## OsJ_07374, tyrosine--tRNA ligase, Oryza sativa

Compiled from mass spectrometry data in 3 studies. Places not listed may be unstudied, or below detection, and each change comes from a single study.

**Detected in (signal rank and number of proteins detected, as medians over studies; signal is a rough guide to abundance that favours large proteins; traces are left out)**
• seed  no. 1200 of 6000 (1 study)
• leaf  no. 3600 of 7800 (3 studies, 2800 to 4900)

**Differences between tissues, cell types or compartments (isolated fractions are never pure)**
• seed vs leaf [Oryza sativa]: 4.4x higher (n=3)